== Kifc3, Kinesin-like protein in Rattus norvegicus ==

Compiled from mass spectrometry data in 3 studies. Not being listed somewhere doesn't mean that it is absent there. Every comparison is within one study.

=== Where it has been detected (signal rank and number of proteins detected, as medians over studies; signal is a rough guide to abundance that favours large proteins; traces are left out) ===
kidney	no. 3600 of 7600 (2 studies, 3400 to 3700)
INS-1E cells	no. 4500 of 10000 (1 study)

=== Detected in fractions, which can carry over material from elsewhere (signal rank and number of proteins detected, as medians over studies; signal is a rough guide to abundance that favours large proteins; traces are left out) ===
INS-1E cells, nucleus	no. 1700 of 9300 (1 study)

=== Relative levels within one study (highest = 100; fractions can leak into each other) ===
fractions of INS-1E cells: nucleus 100, cytoplasm 30, membranes 23, whole 21

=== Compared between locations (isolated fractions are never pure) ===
nucleus vs total lysate — Rattus norvegicus INS-1E cells — 4.6× higher (n=3)